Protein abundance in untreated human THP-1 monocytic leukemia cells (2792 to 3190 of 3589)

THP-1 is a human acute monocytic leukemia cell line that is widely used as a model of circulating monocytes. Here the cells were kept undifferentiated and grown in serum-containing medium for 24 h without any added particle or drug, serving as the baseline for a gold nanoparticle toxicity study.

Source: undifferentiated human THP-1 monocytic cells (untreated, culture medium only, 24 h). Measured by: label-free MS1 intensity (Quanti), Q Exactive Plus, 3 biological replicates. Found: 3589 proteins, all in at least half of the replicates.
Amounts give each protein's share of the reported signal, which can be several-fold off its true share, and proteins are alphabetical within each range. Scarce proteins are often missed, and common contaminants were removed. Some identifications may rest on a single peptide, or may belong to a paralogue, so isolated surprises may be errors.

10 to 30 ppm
ACOX3 (Peroxisomal acyl-coenzyme A oxidase 3) [O15254]; ALDH7A1 (Alpha-aminoadipic semialdehyde dehydrogenase) [P49419]; ARHGAP18 (Rho GTPase-activating protein 18) [Q8N392]; ARHGAP27 (Rho GTPase-activating protein 27) [Q6ZUM4]; ARL3 (ADP-ribosylation factor-like protein 3) [P36405]; ATAD2/ATAD2B (ATPase family AAA domain-containing protein 2) [Q6PL18]; ATG4B (Cysteine protease ATG4B) [Q9Y4P1]; BACC1 (BPTF-associated chromatin complex component 1) [Q8IXM2]; BAK1 (Bcl-2 homologous antagonist/killer) [Q16611]; BRCC3 (Lys-63-specific deubiquitinase BRCC36) [P46736]; C19orf25 (UPF0449 protein C19orf25) [Q9UFG5]; CAMKK2 (Calcium/calmodulin-dependent protein kinase kinase 2) [Q96RR4].
CCZ1B/CCZ1 (Vacuolar fusion protein CCZ1 homolog B) [P86790]; CDKN2AIP (CDKN2A-interacting protein) [Q9NXV6]; CES3 (Carboxylesterase 3) [Q6UWW8]; CIAO1 (Probable cytosolic iron-sulfur protein assembly protein CIAO1) [O76071]; CIB1 (Calcium and integrin-binding protein 1) [Q99828]; CLUH/PCDHAC2 (Clustered mitochondria protein homolog) [O75153]; COG2 (Conserved oligomeric Golgi complex subunit 2) [Q14746]; CWC22 (Pre-mRNA-splicing factor CWC22 homolog) [Q9HCG8]; DCP1A (mRNA-decapping enzyme 1A) [Q9NPI6]; DCUN1D1 (DCN1-like protein 1) [Q96GG9]; DDAH2 (Putative hydrolase DDAH2) [O95865]; DHX29 (ATP-dependent RNA helicase DHX29) [Q7Z478].
DHX36 (ATP-dependent DNA/RNA helicase DHX36) [Q9H2U1]; DIMT1 (Dimethyladenosine transferase) [Q9UNQ2]; DLC1 (Rho GTPase-activating protein 7) [Q96QB1]; E9PN91 (Elongation factor 1-delta); EMC8 (ER membrane protein complex subunit 8) [O43402]; EML4 (Echinoderm microtubule-associated protein-like 4) [Q9HC35]; ERLEC1 (Endoplasmic reticulum lectin 1) [Q96DZ1]; ETUD1_HUMAN (Elongation factor Tu GTP-binding domain-containing protein 1); EXOSC2 (Exosome complex component RRP4) [Q13868]; GBF1 (Golgi-specific brefeldin A-resistance guanine nucleotide exchange factor 1) [Q92538]; GGACT (Gamma-glutamylaminecyclotransferase) [Q9BVM4]; GOLPH3L (Golgi phosphoprotein 3-like) [Q9H4A5].
GTF3C1 (General transcription factor 3C polypeptide 1) [Q12789]; H0YNJ9 (Deoxyuridine 5'-triphosphate nucleotidohydrolase, mitochondrial); HARS2 (Histidine--tRNA ligase, mitochondrial) [P49590]; HCCS (Holocytochrome c-type synthase) [P53701]; HMGN1 (Non-histone chromosomal protein HMG-14) [P05114]; IFITM1/IFITM2/IFITM3 (Interferon-induced transmembrane protein 1) [P13164]; IFT27 (Intraflagellar transport protein 27 homolog) [Q9BW83]; IL18 (Interleukin-18) [Q14116]; LIMS1/LIMS3 (LIM and senescent cell antigen-like-containing domain protein 1) [P48059]; LRRC8C/LRRC8E (Volume-regulated anion channel subunit LRRC8C) [Q8TDW0]; MAD2L1 (Mitotic spindle assembly checkpoint protein MAD2A) [Q13257]; MAVS (Mitochondrial antiviral-signaling protein) [Q7Z434].
MGAT1 (Alpha-1,3-mannosyl-glycoprotein 2-beta-N-acetylglucosaminyltransferase) [P26572]; MRPL28 (Large ribosomal subunit protein bL28m) [Q13084]; MRPS18B (Small ribosomal subunit protein mS40) [Q9Y676]; MRPS2 (Small ribosomal subunit protein uS2m) [Q9Y399]; MSTO1 (Protein misato homolog 1) [Q9BUK6]; MYCBP2 (E3 ubiquitin-protein ligase MYCBP2) [O75592]; MYH10 (Myosin-10) [P35580]; NDUFB9 (NADH dehydrogenase [ubiquinone] 1 beta subcomplex subunit 9) [Q9Y6M9]; NDUFS6 (NADH dehydrogenase [ubiquinone] iron-sulfur protein 6, mitochondrial) [O75380]; NELFCD (Negative elongation factor C/D) [Q8IXH7]; NEU1 (Sialidase-1) [Q99519]; NFATC2 (Nuclear factor of activated T-cells, cytoplasmic 2) [Q13469].
NFKB2 (Nuclear factor NF-kappa-B p100 subunit) [Q00653]; NFU1 (NFU1 iron-sulfur cluster scaffold homolog, mitochondrial) [Q9UMS0]; NIPBL (Nipped-B-like protein) [Q6KC79]; NKRF (NF-kappa-B-repressing factor) [O15226]; NUMB (Protein numb homolog) [P49757]; OGA (Protein O-GlcNAcase) [O60502]; PHF14 (PHD finger protein 14) [O94880]; PIN4 (Peptidyl-prolyl cis-trans isomerase NIMA-interacting 4) [Q9Y237]; PNPLA6 (Patatin-like phospholipase domain-containing protein 6) [Q8IY17]; PPP1R2 (Protein phosphatase inhibitor 2) [P41236]; PPP4R1 (Serine/threonine-protein phosphatase 4 regulatory subunit 1) [Q8TF05]; PRKAR2B (cAMP-dependent protein kinase type II-beta regulatory subunit) [P31323].
PRMT6 (Protein arginine N-methyltransferase 6) [Q96LA8]; PRPSAP2 (Phosphoribosyl pyrophosphate synthase-associated protein 2) [O60256]; PSTPIP1 (Proline-serine-threonine phosphatase-interacting protein 1) [O43586]; PTER (N-acetyltaurine hydrolase) [Q96BW5]; PYCR3 (Pyrroline-5-carboxylate reductase 3) [Q53H96]; Q5T6V7 (UPF0553 protein C9orf64); Q5TAQ0 (Mitochondrial nucleoid factor 1); RAB9A/RAB9B (Ras-related protein Rab-9A) [P51151]; RBM27 (RNA-binding protein 27) [Q9P2N5]; REL (Proto-oncogene c-Rel) [Q04864]; RNASEL (2-5A-dependent ribonuclease) [Q05823]; RRAS2/RRAS (Ras-related protein R-Ras2) [P62070].
RTF2 (Replication termination factor 2) [Q9BY42]; RUNX2/RUNX3 (Runt-related transcription factor 2) [Q13950]; SASH3 (SAM and SH3 domain-containing protein 3) [O75995]; SCAF8 (SR-related and CTD-associated factor 8) [Q9UPN6]; SEPTIN8 (Septin-8) [Q92599]; SIRT2 (NAD-dependent protein deacetylase sirtuin-2) [Q8IXJ6]; SLBP (Histone RNA hairpin-binding protein) [Q14493]; SLC25A12 (Electrogenic aspartate/glutamate antiporter SLC25A12, mitochondrial) [O75746]; SLC27A3 (Long-chain fatty acid transport protein 3) [Q5K4L6]; SLC43A3 (Equilibrative nucleobase transporter 1) [Q8NBI5]; SLC4A1AP (Kanadaptin) [Q9BWU0]; SLC4A2 (Anion exchange protein 2) [P04920].
SMG9 (Nonsense-mediated mRNA decay factor SMG9) [Q9H0W8]; SNX9 (Sorting nexin-9) [Q9Y5X1]; SRFBP1 (Serum response factor-binding protein 1) [Q8NEF9]; ST14 (Suppressor of tumorigenicity 14 protein) [Q9Y5Y6]; STAMBP (STAM-binding protein) [O95630]; STAU1 (Double-stranded RNA-binding protein Staufen homolog 1) [O95793]; STRN4 (Striatin-4) [Q9NRL3]; STX8 (Syntaxin-8) [Q9UNK0]; TAB1 (TGF-beta-activated kinase 1 and MAP3K7-binding protein 1) [Q15750]; TACC1 (Transforming acidic coiled-coil-containing protein 1) [O75410]; TEX264 (Testis-expressed protein 264) [Q9Y6I9]; TFB2M (Dimethyladenosine transferase 2, mitochondrial) [Q9H5Q4].
TPRKB (EKC/KEOPS complex subunit TPRKB) [Q9Y3C4]; TPRN (Taperin) [Q4KMQ1]; TRAM1 (Translocating chain-associated membrane protein 1) [Q15629]; TRAPPC4 (Trafficking protein particle complex subunit 4) [Q9Y296]; TRIP13 (Pachytene checkpoint protein 2 homolog) [Q15645]; TRMT5 (tRNA (guanine(37)-N(1))-methyltransferase) [Q32P41]; TRRAP (Transformation/transcription domain-associated protein) [Q9Y4A5]; VAV3 (Guanine nucleotide exchange factor VAV3) [Q9UKW4]; VPS11 (Vacuolar protein sorting-associated protein 11 homolog) [Q9H270]; ZCCHC8 (Zinc finger CCHC domain-containing protein 8) [Q6NZY4]; ZFAND1 (AN1-type zinc finger protein 1) [Q8TCF1]; ZMYM3 (Zinc finger MYM-type protein 3) [Q14202].
ZNF512 (Zinc finger protein 512) [Q96ME7].

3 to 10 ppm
AAGAB (Alpha- and gamma-adaptin-binding protein p34) [Q6PD74]; AAMP (Angio-associated migratory cell protein) [Q13685]; ACOT9 (Acyl-coenzyme A thioesterase 9, mitochondrial) [Q9Y305]; ADAM10 (Disintegrin and metalloproteinase domain-containing protein 10) [O14672]; AGO2 (Protein argonaute-2) [Q9UKV8]; AKAP8 (A-kinase anchor protein 8) [O43823]; ANAPC4/CCDC8 (Anaphase-promoting complex subunit 4) [Q9UJX5]; ANKRD13A/ANKRD13D (Ankyrin repeat domain-containing protein 13A) [Q8IZ07]; APIP (Methylthioribulose-1-phosphate dehydratase) [Q96GX9]; APLP2 (Amyloid beta precursor like protein 2) [Q06481]; APP (Amyloid-beta precursor protein) [P05067]; ARF6 (ADP-ribosylation factor 6) [P62330]; ARFIP2 (Arfaptin-2) [P53365]; ARHGEF18 (Rho guanine nucleotide exchange factor 18) [Q6ZSZ5]; ARNT (Aryl hydrocarbon receptor nuclear translocator) [P27540]; ASAP1 (Arf-GAP with SH3 domain, ANK repeat and PH domain-containing protein 1) [Q9ULH1]; ASF1B (Histone chaperone ASF1B) [Q9NVP2]; ATM (Serine-protein kinase ATM) [Q13315]; AURKA (Aurora kinase A) [O14965]; B1AKV2 (Ubiquinol-cytochrome c reductase complex chaperone CBP3 homolog).
B4DMU4 (Protein FAM45A); C16orf54 (Transmembrane protein C16orf54) [Q6UWD8]; C8orf82 (UPF0598 protein C8orf82) [Q6P1X6]; CA3 (Carbonic anhydrase 3) [P07451]; CACTIN (Splicing factor Cactin) [Q8WUQ7]; CD027_HUMAN (UPF0609 protein C4orf27); CD99 (CD99 antigen) [P14209]; CDC27 (Cell division cycle protein 27 homolog) [P30260]; CDC40 (Pre-mRNA-processing factor 17) [O60508]; CEP250 (Centrosome-associated protein CEP250) [Q9BV73]; CFDP1 (Craniofacial development protein 1) [Q9UEE9]; CHAF1B (Chromatin assembly factor 1 subunit B) [Q13112]; CHTOP (Chromatin target of PRMT1 protein) [Q9Y3Y2]; CI078_HUMAN (Uncharacterized protein C9orf78); CI114_HUMAN (Uncharacterized protein C9orf114); CIP2A (Protein CIP2A) [Q8TCG1]; CLGN (Calmegin) [O14967]; CLYBL (Citramalyl-CoA lyase, mitochondrial) [Q8N0X4]; CMSS1 (Protein CMSS1) [Q9BQ75]; CNOT11 (CCR4-NOT transcription complex subunit 11) [Q9UKZ1].
COG1 (Conserved oligomeric Golgi complex subunit 1) [Q8WTW3]; COMP (Cartilage oligomeric matrix protein) [P49747]; COQ9 (Ubiquinone biosynthesis protein COQ9, mitochondrial) [O75208]; CRK (Adapter molecule crk) [P46108]; CRYZ (Quinone oxidoreductase) [Q08257]; CRYZL1 (Quinone oxidoreductase-like protein 1) [O95825]; CSNK1D/CSNK1E (Casein kinase I isoform delta) [P48730]; CTDP1 (RNA polymerase II subunit A C-terminal domain phosphatase) [Q9Y5B0]; CTPS2 (CTP synthase 2) [Q9NRF8]; CTSH (Pro-cathepsin H) [P09668]; CUL4B (Cullin-4B) [Q13620]; CUL5 (Cullin-5) [Q93034]; CWF19L1 (CWF19-like protein 1) [Q69YN2]; D3YTH5 (Protein TSSC1); D6RAW4 (Mitochondrial inner membrane protein); DBN1 (Drebrin) [Q16643]; DBR1 (Lariat debranching enzyme) [Q9UK59]; DDX49 (Probable ATP-dependent RNA helicase DDX49) [Q9Y6V7]; DDX50 (ATP-dependent RNA helicase DDX50) [Q9BQ39]; DENND3 (DENN domain-containing protein 3) [A2RUS2].
DENND4B (DENN domain-containing protein 4B) [O75064]; DHRS7B (Dehydrogenase/reductase SDR family member 7B) [Q6IAN0]; DMAP1 (DNA methyltransferase 1-associated protein 1) [Q9NPF5]; DNAJC1 (DnaJ homolog subfamily C member 1) [Q96KC8]; DRG2 (Developmentally-regulated GTP-binding protein 2) [P55039]; E9PKU7 (Neutral alpha-glucosidase AB); EDC3 (Enhancer of mRNA-decapping protein 3) [Q96F86]; EMB (Embigin) [Q6PCB8]; EMC10 (ER membrane protein complex subunit 10) [Q5UCC4]; ERAL1 (GTPase Era, mitochondrial) [O75616]; ERI1 (3'-5' exoribonuclease 1) [Q8IV48]; EXOC2 (Exocyst complex component 2) [Q96KP1]; EZH1/EZH2 (Histone-lysine N-methyltransferase EZH1) [Q92800]; F213A_HUMAN (Redox-regulatory protein FAM213A); FADS1 (Acyl-CoA (8-3)-desaturase) [O60427]; FAM20B (Glycosaminoglycan xylosylkinase) [O75063]; FAM91A1 (Protein FAM91A1) [Q658Y4]; FECH (Ferrochelatase, mitochondrial) [P22830]; FGD3 (FYVE, RhoGEF and PH domain-containing protein 3) [Q5JSP0]; FHOD1 (FH1/FH2 domain-containing protein 1) [Q9Y613].
FMNL1 (Formin-like protein 1) [K7EK60]; GAK (Cyclin-G-associated kinase) [O14976]; GALK2 (N-acetylgalactosamine kinase) [Q01415]; GCLC (Glutamate--cysteine ligase catalytic subunit) [P48506]; GINS3 (DNA replication complex GINS protein PSF3) [Q9BRX5]; GNE (Bifunctional UDP-N-acetylglucosamine 2-epimerase/N-acetylmannosamine kinase) [Q9Y223]; GNL1 (Guanine nucleotide-binding protein-like 1) [P36915]; GOLGA8CP/GOLGA8N/GOLGA8O/… (Golgin subfamily A member 8C) [A6NN73]; GSK3B (Glycogen synthase kinase-3 beta) [P49841]; GTF2F2 (General transcription factor IIF subunit 2) [P13984]; GTF3C3 (General transcription factor 3C polypeptide 3) [Q9Y5Q9]; GTF3C5 (General transcription factor 3C polypeptide 5) [Q9Y5Q8]; H2AC18/H2AC20 (Histone H2A type 2-A) [Q6FI13]; HEBP1 (Heme-binding protein 1) [Q9NRV9]; HK2 (Hexokinase-2) [P52789]; HSPBP1 (Hsp70-binding protein 1) [Q9NZL4]; IBA57 (Iron-sulfur cluster assembly factor IBA57, mitochondrial) [Q5T440]; IMP4 (U3 small nucleolar ribonucleoprotein protein IMP4) [Q96G21]; INPP1 (Inositol polyphosphate 1-phosphatase) [P49441]; INTS1 (Integrator complex subunit 1) [Q8N201].
INTS13 (Integrator complex subunit 13) [Q9NVM9]; INTS4 (Integrator complex subunit 4) [Q96HW7]; IRAK3 (Interleukin-1 receptor-associated kinase 3) [Q9Y616]; IRAK4 (Interleukin-1 receptor-associated kinase 4) [Q9NWZ3]; IRF3 (Interferon regulatory factor 3) [Q14653]; ISG15 (Ubiquitin-like protein ISG15) [P05161]; KDSR (3-ketodihydrosphingosine reductase) [Q06136]; KNTC1 (Kinetochore-associated protein 1) [P50748]; LACTB (Serine beta-lactamase-like protein LACTB, mitochondrial) [P83111]; LANCL2 (LanC-like protein 2) [Q9NS86]; LMF2 (Lipase maturation factor 2) [Q9BU23]; LPCAT1 (Lysophosphatidylcholine acyltransferase 1) [Q8NF37]; LPP (Lipoma-preferred partner) [Q93052]; LRWD1 (Leucine-rich repeat and WD repeat-containing protein 1) [Q9UFC0]; LZTFL1 (Leucine zipper transcription factor-like protein 1) [Q9NQ48]; MAGED2/MAGED1 (Melanoma-associated antigen D2) [Q9UNF1]; MAN2A1 (Alpha-mannosidase 2) [Q16706]; MAP4K1 (Mitogen-activated protein kinase kinase kinase kinase 1) [Q92918]; MAP7D1 (MAP7 domain-containing protein 1) [Q3KQU3]; MAPK9/MAPK8/MAPK10/… (Mitogen-activated protein kinase 9) [P45984].
MAPKAPK3 (MAP kinase-activated protein kinase 3) [Q16644]; MCTS1 (Malignant T-cell-amplified sequence 1) [Q9ULC4]; MCU (Calcium uniporter protein, mitochondrial) [Q8NE86]; MEFV (Pyrin) [O15553]; METTL26 (Methyltransferase-like 26) [Q96S19]; MORC2 (ATPase MORC2) [Q9Y6X9]; MORC3 (MORC family CW-type zinc finger protein 3) [Q14149]; MOSPD2 (Motile sperm domain-containing protein 2) [Q8NHP6]; MPDU1 (Mannose-P-dolichol utilization defect 1 protein) [O75352]; MPHOSPH10 (U3 small nucleolar ribonucleoprotein protein MPP10) [O00566]; MRPL20 (Large ribosomal subunit protein bL20m) [Q9BYC9]; MRPL3 (Large ribosomal subunit protein uL3m) [P09001]; MRPL53 (Large ribosomal subunit protein mL53) [Q96EL3]; MTF2 (Metal-response element-binding transcription factor 2) [Q9Y483]; MTMR14 (Phosphatidylinositol-3,5-bisphosphate 3-phosphatase MTMR14) [Q8NCE2]; MVB12A (Multivesicular body subunit 12A) [Q96EY5]; MYD88 (Myeloid differentiation primary response protein MyD88) [Q99836]; MYL9 (Myosin regulatory light polypeptide 9) [P24844]; MYO1C (Unconventional myosin-Ic) [O00159]; MYO9B (Unconventional myosin-IXb) [Q13459].
MYOF/DYSF (Myoferlin) [Q9NZM1]; NAA25 (N-alpha-acetyltransferase 25, NatB auxiliary subunit) [Q14CX7]; NAXD (ATP-dependent (S)-NAD(P)H-hydrate dehydratase) [Q8IW45]; NBAS (NBAS subunit of NRZ tethering complex) [A2RRP1]; NCDN (Neurochondrin) [Q9UBB6]; NCOR1 (Nuclear receptor corepressor 1) [O75376]; NEK7 (Serine/threonine-protein kinase Nek7) [Q8TDX7]; NIPSNAP3A (Protein NipSnap homolog 3A) [Q9UFN0]; NO66_HUMAN (Bifunctional lysine-specific demethylase and histidyl-hydroxylase NO66); NOL11 (Nucleolar protein 11) [Q9H8H0]; NOM1 (Nucleolar MIF4G domain-containing protein 1) [Q5C9Z4]; NOP10 (H/ACA ribonucleoprotein complex subunit 3) [Q9NPE3]; NOSIP (Nitric oxide synthase-interacting protein) [Q9Y314]; NR3C1 (Glucocorticoid receptor) [P04150]; NT5C (5'(3')-deoxyribonucleotidase, cytosolic type) [Q8TCD5]; NUDCD3 (NudC domain-containing protein 3) [Q8IVD9]; OAS3 (2'-5'-oligoadenylate synthase 3) [Q9Y6K5]; OSBPL1A (Oxysterol-binding protein-related protein 1) [Q9BXW6]; OSBPL5 (Oxysterol-binding protein-related protein 5) [Q9H0X9]; PANK4 (4'-phosphopantetheine phosphatase) [Q9NVE7].
PARP10 (Protein mono-ADP-ribosyltransferase PARP10) [Q53GL7]; PARP14 (Protein mono-ADP-ribosyltransferase PARP14) [Q460N5]; PBRM1 (Protein polybromo-1) [Q86U86]; PDK1 ([Pyruvate dehydrogenase (acetyl-transferring)] kinase isozyme 1, mitochondrial) [Q15118]; PEF1 (Peflin) [Q9UBV8]; PELI1/RASSF5 (E3 ubiquitin-protein ligase pellino homolog 1) [Q96FA3]; PELO (Protein pelota homolog) [Q9BRX2]; PEX19 (Peroxisomal biogenesis factor 19) [P40855]; PHAX (Phosphorylated adapter RNA export protein) [Q9H814]; PHF6 (PHD finger protein 6) [Q8IWS0]; PI4KA (Phosphatidylinositol 4-kinase alpha) [P42356]; PIP4K2B (Phosphatidylinositol 5-phosphate 4-kinase type-2 beta) [P78356]; PIP4K2C (Phosphatidylinositol 5-phosphate 4-kinase type-2 gamma) [Q8TBX8]; PIR (Pirin) [O00625]; PKN3 (Serine/threonine-protein kinase N3) [Q6P5Z2]; PLS3/IQCA1 (Plastin-3) [P13797]; PNKP (Bifunctional polynucleotide phosphatase/kinase) [Q96T60]; PNO1 (RNA-binding protein PNO1) [Q9NRX1]; POLR2M (DNA-directed RNA polymerase II subunit GRINL1A, isoforms 4/5) [Q6EEV4]; PPAT (Amidophosphoribosyltransferase) [Q06203].
PPP1R10 (Serine/threonine-protein phosphatase 1 regulatory subunit 10) [Q96QC0]; PPP4R3A (Serine/threonine-protein phosphatase 4 regulatory subunit 3A) [Q6IN85]; PRIM2 (DNA primase large subunit) [P49643]; PROCR (Endothelial protein C receptor) [Q9UNN8]; PSME4 (Proteasome activator complex subunit 4) [Q14997]; PSMG2 (Proteasome assembly chaperone 2) [Q969U7]; PTGR1 (Prostaglandin reductase 1) [Q14914]; PTGS1 (Prostaglandin G/H synthase 1) [P23219]; PTRH2 (Peptidyl-tRNA hydrolase 2, mitochondrial) [Q9Y3E5]; PUM1 (Pumilio homolog 1) [Q14671]; PUS7 (Pseudouridylate synthase 7 homolog) [Q96PZ0]; QRSL1 (Glutamyl-tRNA(Gln) amidotransferase subunit A, mitochondrial) [Q9H0R6]; RAB1A (Ras-related protein Rab-1A) [P62820]; RALBP1 (RalA-binding protein 1) [Q15311]; RANBP10 (Ran-binding protein 10) [Q6VN20]; RBMS1/RBMS3 (RNA-binding motif, single-stranded-interacting protein 1) [P29558]; RDH11 (Retinol dehydrogenase 11) [Q8TC12]; RDH13 (Retinol dehydrogenase 13) [Q8NBN7]; RECQL4 (ATP-dependent DNA helicase Q4) [O94761]; RMND1 (Required for meiotic nuclear division protein 1 homolog) [Q9NWS8].
RNF31 (E3 ubiquitin-protein ligase RNF31) [Q96EP0]; RNGTT (mRNA-capping enzyme) [O60942]; RNMT (mRNA cap guanine-N(7) methyltransferase) [O43148]; ROCK2 (Rho-associated protein kinase 2) [O75116]; RRM2B (Ribonucleoside-diphosphate reductase subunit M2 B) [Q7LG56]; RRP1 (Ribosomal RNA processing protein 1 homolog A) [P56182]; RSF1 (Remodeling and spacing factor 1) [Q96T23]; RUNX1 (Runt-related transcription factor 1) [Q01196]; SASH1 (SAM and SH3 domain-containing protein 1) [O94885]; SCFD2 (Sec1 family domain-containing protein 2) [Q8WU76]; SCRN3 (Secernin-3) [Q0VDG4]; SCYL2 (SCY1-like protein 2) [Q6P3W7]; SEC24B (Protein transport protein Sec24B) [O95487]; SEMA4A (Semaphorin-4A) [Q9H3S1]; SFI1 (Protein SFI1 homolog) [A8K8P3]; SH3BP5L (SH3 domain-binding protein 5-like) [Q7L8J4]; SIL1 (Nucleotide exchange factor SIL1) [Q9H173]; SKAP2 (Src kinase-associated phosphoprotein 2) [O75563]; SLC25A19 (Mitochondrial thiamine pyrophosphate carrier) [Q9HC21]; SLFN11 (Schlafen family member 11) [Q7Z7L1].
SMARCA4 (SWI/SNF-related matrix-associated actin-dependent regulator of chromatin subfamily A member 4) [P51532]; SMPD1/RPL37A (Sphingomyelin phosphodiesterase) [P17405]; SMPD4 (Sphingomyelin phosphodiesterase 4) [Q9NXE4]; SMS (Spermine synthase) [P52788]; SNX4 (Sorting nexin-4) [O95219]; SPG21 (Maspardin) [Q9NZD8]; SPTLC2 (Serine palmitoyltransferase 2) [O15270]; SRP19 (Signal recognition particle 19 kDa protein) [P09132]; SSNA1 (Microtubule nucleation factor SSNA1) [O43805]; SSU72 (RNA polymerase II subunit A C-terminal domain phosphatase SSU72) [Q9NP77]; STAM2 (Signal transducing adapter molecule 2) [O75886]; STK3 (Serine/threonine-protein kinase 3) [Q13188]; TAF9B/TAF9 (Transcription initiation factor TFIID subunit 9B) [Q9HBM6]; TARBP1 (tRNA (guanosine(18)-2'-O)-methyltransferase TARBP1) [Q13395]; TBCC (Tubulin-specific chaperone C) [Q15814]; TBCK (TBC domain-containing protein kinase-like protein) [Q8TEA7]; TERF2 (Telomeric repeat-binding factor 2) [Q15554]; THOC1 (THO complex subunit 1) [Q96FV9]; THOC5 (THO complex subunit 5) [Q13769]; TIMM9 (Mitochondrial import inner membrane translocase subunit Tim9) [Q9Y5J7].
TMED3 (Transmembrane emp24 domain-containing protein 3) [Q9Y3Q3]; TMEM165 (Putative divalent cation/proton antiporter TMEM165) [Q9HC07]; TMEM192 (Transmembrane protein 192) [Q8IY95]; TMEM214 (Transmembrane protein 214) [Q6NUQ4]; TMUB1 (Transmembrane and ubiquitin-like domain-containing protein 1) [Q9BVT8]; TOR1A (Torsin-1A) [O14656]; TOR2A (Torsin-2A) [Q5JU69]; TRAPPC5 (Trafficking protein particle complex subunit 5) [Q8IUR0]; TRAPPC8 (Trafficking protein particle complex subunit 8) [Q9Y2L5]; TRIP10 (Cdc42-interacting protein 4) [Q15642]; TRMT11 (tRNA (guanine(10)-N(2))-methyltransferase TRMT11) [Q7Z4G4]; TRMT1L (tRNA (guanine(27)-N(2))-dimethyltransferase) [Q7Z2T5]; TUBA1C (Tubulin alpha-1C chain) [Q9BQE3]; TWF1 (Twinfilin-1) [Q12792]; UBE2C (Ubiquitin-conjugating enzyme E2 C) [O00762]; UBE2H (Ubiquitin-conjugating enzyme E2 H) [P62256]; UBE2O ((E3-independent) E2 ubiquitin-conjugating enzyme) [Q9C0C9]; UBR5 (E3 ubiquitin-protein ligase UBR5) [O95071]; UBR7 (Putative E3 ubiquitin-protein ligase UBR7) [Q8N806]; UBXN4 (UBX domain-containing protein 4) [Q92575].
UHRF2 (E3 ubiquitin-protein ligase UHRF2) [Q96PU4]; UNC13D (Protein unc-13 homolog D) [Q70J99]; USP19 (Ubiquitin carboxyl-terminal hydrolase 19) [O94966]; USP48 (Ubiquitin carboxyl-terminal hydrolase 48) [Q86UV5]; VPS28 (Vacuolar protein sorting-associated protein 28 homolog) [Q9UK41]; VPS45 (Vacuolar protein sorting-associated protein 45) [Q9NRW7]; VRK2 (Serine/threonine-protein kinase VRK2) [Q86Y07]; VRK3 (Serine/threonine-protein kinase VRK3) [Q8IV63]; WDFY4 (WD repeat- and FYVE domain-containing protein 4) [Q6ZS81]; WDR12 (Ribosome biogenesis protein WDR12) [Q9GZL7]; WDR70 (WD repeat-containing protein 70) [Q9NW82]; XPNPEP1 (Xaa-Pro aminopeptidase 1) [Q9NQW7]; XYLB (Xylulose kinase) [O75191]; YTHDC1 (YTH domain-containing protein 1) [Q96MU7]; ZC3H4 (Zinc finger CCCH domain-containing protein 4) [Q9UPT8]; ZFP91 (E3 ubiquitin-protein ligase ZFP91) [Q96JP5]; ZNHIT2 (Zinc finger HIT domain-containing protein 2) [Q9UHR6]; ZWILCH (Protein zwilch homolog) [Q9H900].